**Homo sapiens FHOD1 (FH1/FH2 domain-containing protein 1) (entries 1 to 220 of 662)**

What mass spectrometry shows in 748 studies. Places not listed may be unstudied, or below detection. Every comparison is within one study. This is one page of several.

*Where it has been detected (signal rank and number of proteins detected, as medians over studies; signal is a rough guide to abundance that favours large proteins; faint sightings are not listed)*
- thyroid gland | no. 200 of 4000 (1 study)
- adipose-derived stem cells | no. 230 of 3100 (1 study)
- platelets | no. 240 of 3100 (7 studies, 160 to 410)
- blood platelets | no. 200 of 1900 (3 studies, 140 to 390)
- THP-1 macrophages (Homo sapiens with Vaccinia virus) | no. 500 of 7200 (1 study)
- soleus muscle | no. 450 of 4700 (2 studies, 380 to 520)
- HFF-1 cells (Homo sapiens with Human betaherpesvirus 5) | no. 510 of 5100 (1 study)
- lung microvascular endothelial cells | no. 490 of 4600 (1 study)
- NCI-H929 cells | no. 680 of 8500 (1 study)
- bone marrow mesenchymal progenitor cells | no. 470 of 3500 (1 study)
- JJN-3 cells | no. 760 of 8400 (1 study)
- osteoblasts | no. 740 of 7100 (1 study)
- skeletal muscle fibers | no. 420 of 2200 (7 studies, 270 to 650)
- spleen | no. 520 of 3200 (1 study)
- type 2 skeletal muscle fibers | no. 420 of 1900 (1 study)
- 1BR3-hTERT cells | no. 850 of 7400 (1 study)
- NCI-H1568 cells | no. 900 of 7200 (1 study)
- type 1 skeletal muscle fibers | no. 470 of 1900 (1 study)
- blood | no. 640 of 3400 (1 study)
- MD55A3 cells | no. 960 of 7700 (1 study)
- HEL92.1.7 cells | no. 920 of 5800 (1 study)
- skeletal muscle | no. 570 of 2100 (16 studies, middle half 440 to 840)
- SCC13 cells | no. 810 of 4400 (1 study)
- KG-1a cells | no. 1000 of 6000 (1 study)
- U-87 MG cells | no. 960 of 5200 (4 studies, 710 to 1600)
- renal proximal tubular epithelial cells | no. 1200 of 7500 (1 study)
- lentoid bodies | no. 1300 of 8700 (1 study)
- renal proximal tubular epithelial cells (Homo sapiens with BK polyomavirus) | no. 1200 of 7500 (1 study)
- mesenchymal stem cells | no. 1200 of 6900 (2 studies, 810 to 1500)
- giant cell tumor of bone cells | no. 1200 of 7000 (1 study)
- foreskin fibroblasts | no. 1200 of 7200 (1 study)
- peripheral blood mononuclear cells | no. 1200 of 6300 (3 studies, 380 to 1500)
- SK-MEL-28 cells | no. 1500 of 11000 (1 study)
- UM-UC-3 cells | no. 970 of 4100 (2 studies, 950 to 1000)
- A549 cells (Homo sapiens with Simian adenovirus Y25 with Severe acute respiratory syndrome coronavirus 2) | no. 1200 of 6400 (1 study)
- DKFZ-BT40 cells | no. 1200 of 5600 (1 study)
- CHP-212 cells | no. 680 of 1900 (1 study)
- HFFF2 cells (Homo sapiens with Human betaherpesvirus 5) | no. 1300 of 6800 (1 study)
- NB1 cells | no. 1400 of 8300 (2 studies, 850 to 2000)
- Kasumi-1 cells | no. 1000 of 4500 (3 studies, 760 to 1300)
- osteosarcoma cells | no. 1300 of 7100 (1 study)
- SET-2 cells | no. 1200 of 5900 (1 study)
- tumor-associated macrophages | no. 1100 of 4700 (2 studies, 530 to 1600)
- SUM159PT cells | no. 1200 of 5600 (5 studies, 700 to 2500)
- NALM-6 cells | no. 1500 of 8100 (1 study)
- KBM-7 cells | no. 1400 of 7500 (1 study)
- dermal microvascular endothelial cells | no. 1400 of 6700 (2 studies, 560 to 2100)
- pericytes | no. 1300 of 6500 (1 study)
- A-498 cells | no. 1400 of 7400 (1 study)
- Ramos cells | no. 1400 of 6600 (3 studies, 1300 to 2200)
- cervical squamous cell carcinoma cells | no. 1300 of 6300 (1 study)
- SiHa cells (Homo sapiens with Human papillomavirus type 16) | no. 1100 of 3900 (1 study)
- liver sinusoidal endothelial cells | no. 1400 of 6800 (1 study)
- occipital artery | no. 1100 of 4200 (1 study)
- OECM-1 cells | no. 1400 of 6700 (1 study)
- H441 cells | no. 1600 of 7700 (2 studies, 1400 to 1700)
- OCI-Ly1 cells | no. 1600 of 7900 (1 study)
- HUVEC-CS cells | no. 1400 of 5900 (1 study)
- U1 cells (Homo sapiens with Human immunodeficiency virus 1) | no. 1500 of 6400 (1 study)
- RC-K8 cells | no. 1600 of 7800 (1 study)
- H460 cells | no. 1500 of 6500 (1 study)
- Patu-T cells | no. 970 of 2800 (1 study)
- ARPE-19 cells | no. 1700 of 8300 (1 study)
- NCI-H2030 cells | no. 1400 of 5600 (2 studies, 1300 to 1500)
- blood outgrowth endothelial cells | no. 1700 of 8300 (1 study)
- NCI-H1975 cells | no. 1400 of 5500 (2 studies, 850 to 1900)
- iPSC-derived microglia | no. 1500 of 6500 (3 studies, 700 to 1900)
- fibroblasts (Homo sapiens with Murine respirovirus) | no. 1600 of 7300 (1 study)
- synovial fibroblasts | no. 1500 of 6000 (1 study)
- NCI-H838 cells | no. 1100 of 3100 (1 study)
- fibroblasts (Homo sapiens with human cytomegalovirus) | no. 1600 of 6600 (1 study)
- 1321N1 cells | no. 2000 of 11000 (1 study)
- HEK293 Flp-In cells | no. 1800 of 8400 (1 study)
- A549 cells (Homo sapiens with Influenza B virus) | no. 1400 of 5300 (1 study)
- KG-1 cells | no. 1500 of 6000 (1 study)
- kidney tubular epithelial cells | no. 1900 of 9200 (1 study)
- ovarian clear cell carcinoma cells | no. 1600 of 6100 (1 study)
- BT-20 cells | no. 1600 of 6000 (2 studies, 870 to 2200)
- skeletal muscle myotubes | no. 1200 of 3400 (2 studies, 450 to 1900)
- muscle-tendon tissue | no. 1100 of 3000 (1 study)
- UT-7 cells | no. 1600 of 5900 (1 study)
- cancer cell lines | no. 1700 of 6900 (2 studies, 1000 to 2400)
- bone marrow mesenchymal stem cells | no. 1500 of 5500 (2 studies, 920 to 2100)
- GAMG cells | no. 1700 of 7000 (2 studies, 1500 to 1900)
- cardiac endothelial cells | no. 1900 of 8400 (1 study)
- hTERT RPE-1 cells | no. 1800 of 7100 (3 studies, 930 to 2700)
- brain microvascular endothelial cells | no. 1500 of 4900 (5 studies, 1200 to 1800)
- DKFZ-BT66 cells | no. 1600 of 5700 (1 study)
- pericytes (Homo sapiens with Human immunodeficiency virus 1 with Severe acute respiratory syndrome coronavirus 2) | no. 1700 of 6500 (1 study)
- aortic endothelial cells | no. 1700 of 6100 (2 studies, 1100 to 2200)
- TEX cells | no. 1800 of 6800 (1 study)
- K562 cells | no. 1700 of 6000 (22 studies, middle half 1100 to 2000)
- LS180 cells | no. 2300 of 11000 (1 study)
- CuFi-5 cells | no. 1300 of 3700 (1 study)
- aortic smooth muscle cells | no. 1600 of 5300 (1 study)
- lung endothelial cells | no. 2000 of 8500 (1 study)
- A375R cells | no. 1600 of 5600 (1 study)
- kidney endothelial cells | no. 2000 of 8500 (1 study)
- MDA-MB-231-LM2 cells | no. 1600 of 5600 (1 study)
- monocyte-derived macrophages | no. 1700 of 5700 (7 studies, 230 to 2500)
- MO3.13 cells | no. 1100 of 2400 (2 studies, 970 to 1200)
- RKO cells | no. 1700 of 5900 (7 studies, 1000 to 2100)
- pericytes (Homo sapiens with Severe acute respiratory syndrome coronavirus 2) | no. 1800 of 6500 (1 study)
- HFE145 cells | no. 1100 of 2400 (1 study)
- A375 cells | no. 1700 of 5800 (13 studies, middle half 1400 to 2100)
- HUVEC | no. 1900 of 7500 (4 studies, 1200 to 2300)
- frontal lobe | no. 1200 of 3000 (1 study)
- HFFF2 cells | no. 1800 of 6700 (1 study)
- epithelial cells | no. 1200 of 2900 (1 study)
- WM239A cells | no. 1900 of 7200 (1 study)
- MEG-01 cells | no. 2000 of 7300 (2 studies, 1700 to 2300)
- ERα-CALUX cells | no. 1600 of 4700 (1 study)
- K029A cells | no. 1900 of 6600 (1 study)
- lymphoma cell lines | no. 2200 of 9100 (1 study)
- lymphoblastoid cells | no. 1400 of 3600 (2 studies)
- vertebra bone marrow | no. 1700 of 5400 (1 study)
- iPSC-derived macrophages | no. 1600 of 4500 (4 studies, 1300 to 2100)
- brain endothelial cells | no. 2200 of 8500 (1 study)
- ME-1 cells | no. 1800 of 5800 (1 study)
- EA.hy926 cells | no. 2100 of 7900 (2 studies, 1800 to 2500)
- SKM-1 cells | no. 1800 of 6000 (1 study)
- endothelial colony forming cells | no. 2200 of 8300 (1 study)
- lung | no. 1500 of 4000 (8 studies, middle half 1300 to 1800)
- pleura | no. 1800 of 5500 (1 study)
- HFFF-TERT fibroblasts | no. 2000 of 6900 (2 studies, 1800 to 2300)
- PSN1 cells | no. 2300 of 8900 (1 study)
- KGN cells | no. 1600 of 4100 (3 studies, 840 to 2200)
- pancreatic tumor | no. 2200 of 8200 (2 studies, 1100 to 3400)
- head and neck squamous cell carcinoma tumor | no. 2300 of 9200 (1 study)
- liver endothelial cells | no. 2300 of 8400 (1 study)
- iPSC-derived astrocytes | no. 2000 of 6900 (3 studies, 1100 to 4800)
- cultured cancer cells | no. 2300 of 8300 (1 study)
- Caco-2 cells | no. 2000 of 6800 (3 studies, 760 to 3400)
- breast tumor | no. 1700 of 4900 (3 studies, 600 to 2700)
- dental pulp stem cells | no. 1600 of 4400 (1 study)
- CD34+ hematopoietic stem/progenitor cells | no. 2100 of 7000 (1 study)
- MDA-MB-231 cells | no. 1900 of 5700 (21 studies, middle half 1600 to 2800)
- ovarian carcinoma | no. 1700 of 4400 (1 study)
- THP-1 cells | no. 1900 of 5500 (14 studies, middle half 1200 to 2500)
- SD-1 cells | no. 1900 of 5700 (1 study)
- THP-1 macrophages | no. 1900 of 5500 (7 studies, 420 to 3200)
- SaOS-2 cells | no. 1900 of 5400 (2 studies, 1200 to 2500)
- bone marrow mesenchymal stromal cells | no. 1900 of 5800 (1 study)
- ovarian tumor | no. 2200 of 7300 (3 studies, 1300 to 5300)
- cultured adipocytes | no. 2000 of 6000 (1 study)
- pelvis bone marrow | no. 1900 of 5500 (1 study)
- urothelial cells (Homo sapiens with BK polyomavirus) | no. 2200 of 7500 (1 study)
- MCF10A cells | no. 2200 of 7300 (4 studies, 1500 to 3000)
- BJ-5ta cells | no. 2100 of 6400 (1 study)
- HFFF-TERT fibroblasts (Homo sapiens with Vaccinia virus) | no. 2200 of 6900 (2 studies, 1900 to 2400)
- THP-1 cells (Homo sapiens with Mycobacterium marinum) | no. 1400 of 3100 (1 study)
- monocyte-derived dendritic cells | no. 1200 of 2100 (1 study)
- iPSC-derived astrocytes (Homo sapiens with JC polyomavirus) | no. 2300 of 7600 (1 study)
- LP-1 cells | no. 2300 of 8100 (1 study)
- A549 cells | no. 2100 of 6700 (22 studies, middle half 1900 to 2700)
- RPE1 cells | no. 1800 of 4600 (3 studies, 1700 to 3100)
- circulating osteoprogenitor cells | no. 1400 of 2900 (1 study)
- endothelial cells | no. 1700 of 4300 (1 study)
- MDA-MB-468 cells | no. 2100 of 6200 (4 studies, 1400 to 2500)
- urothelial cells | no. 2300 of 7500 (1 study)
- SK-BR-3 cells | no. 2000 of 5700 (2 studies, 1600 to 2400)
- cancer-associated fibroblasts | no. 2200 of 6700 (2 studies, 1400 to 2900)
- U937 cells | no. 1900 of 5400 (6 studies, 1200 to 2600)
- placenta barrier model | no. 2200 of 7000 (1 study)
- PL-21 cells | no. 2000 of 5700 (1 study)
- dermal lymphatic endothelial cells | no. 1800 of 4600 (1 study)
- 451Lu cells | no. 1700 of 4000 (1 study)
- SK-MEL-147 cells | no. 2400 of 8000 (1 study)
- intermediate monocytes | no. 1700 of 4100 (1 study)
- A549 cells (Homo sapiens with Severe acute respiratory syndrome coronavirus 2) | no. 1800 of 4500 (3 studies, 1800 to 2600)
- H4 cells | no. 1900 of 5100 (1 study)
- thrombus | no. 1100 of 1800 (2 studies, 760 to 1500)
- A549 cells (Homo sapiens with Influenza A virus) | no. 2300 of 7100 (4 studies, 1600 to 2600)
- fibroblasts | no. 2300 of 7300 (3 studies, 1700 to 3300)
- HFF-1 cells | no. 2000 of 5400 (3 studies, 420 to 3900)
- Tig120 fibroblasts | no. 1600 of 3500 (1 study)
- synovial membrane | no. 2300 of 7000 (1 study)
- GSC456 glioblastoma stem cells | no. 2300 of 7000 (1 study)
- skin-derived mast cells | no. 1700 of 4100 (1 study)
- macrophages | no. 1700 of 3900 (1 study)
- NCH82 cells | no. 1400 of 2600 (1 study)
- BT40 cells | no. 1900 of 4600 (1 study)
- MFM223 and MDA-MB-231 cells | no. 2300 of 6900 (1 study)
- H1299 cells | no. 2400 of 7300 (3 studies, 2300 to 2500)
- TIG-3 cells | no. 2300 of 6700 (1 study)
- RS4;11 cells | no. 2100 of 5800 (1 study)
- U251 cells | no. 2300 of 6600 (2 studies, 1800 to 2800)
- monocytes | no. 1700 of 3400 (2 studies, 1500 to 1800)
- visceral adipose tissue | no. 1300 of 2300 (1 study)
- microglia | no. 2400 of 7200 (1 study)
- MM.1S cells | no. 2100 of 5600 (8 studies, middle half 1700 to 2700)
- SH-SY5Y cells | no. 2500 of 7500 (11 studies, middle half 2100 to 3300)
- U2OS cells | no. 2200 of 5900 (16 studies, middle half 980 to 2700)
- DU145 cells | no. 2300 of 6200 (2 studies, 2200 to 2300)
- MRC-5 cells (Homo sapiens with Simian adenovirus Y25 with Severe acute respiratory syndrome coronavirus 2) | no. 2200 of 5900 (1 study)
- bladder cancer cell lines | no. 2000 of 4900 (1 study)
- HaCaT cells (Homo sapiens with Human alphaherpesvirus 1) | no. 2200 of 5800 (1 study)
- HFFF-TERT fibroblasts (Homo sapiens with Human betaherpesvirus 5) | no. 2400 of 7000 (2 studies, 2400 to 2500)
- HL-60 cells | no. 2200 of 5700 (3 studies, 1100 to 2500)
- T47D cells | no. 2200 of 5700 (4 studies, 1300 to 2900)
- cultured breast cell line | no. 2400 of 6900 (1 study)
- Flp-In T-REx 293 cells | no. 2700 of 8300 (1 study)
- AC16 cells | no. 2400 of 6500 (2 studies, 2100 to 2700)
- glioblastoma cells | no. 2400 of 6800 (4 studies, 1500 to 4300)
- OV81.2 cells | no. 2500 of 7200 (1 study)
- dermal fibroblasts | no. 2300 of 5800 (7 studies, 1200 to 3900)
- HMC3 cells | no. 2700 of 8100 (2 studies, 1200 to 4300)
- NB4 cells | no. 2100 of 4900 (2 studies, 1900 to 2400)
- JHOC-5 cells | no. 2500 of 6900 (2 studies, 2500 to 2600)
- umbilical vein endothelial cells | no. 2300 of 5600 (4 studies, 1700 to 2800)
- mesangial cells | no. 2500 of 6800 (1 study)
- QH cells | no. 1800 of 3500 (1 study)
- heart left ventricle | no. 1600 of 2500 (1 study)
- MOLM-13 cells | no. 2400 of 5800 (3 studies, 2100 to 2700)
- HMy2.C1R cells | no. 2700 of 7700 (1 study)
- PC-3 cells | no. 2600 of 6900 (7 studies, 1600 to 4200)
- iPSC-derived endothelial cells | no. 2500 of 6700 (1 study)
- iPSC-derived myoblasts | no. 2400 of 5700 (1 study)
- PLB-985 cells | no. 2400 of 5900 (1 study)
- OCI-AML2 cells | no. 2300 of 5200 (2 studies, 2100 to 2500)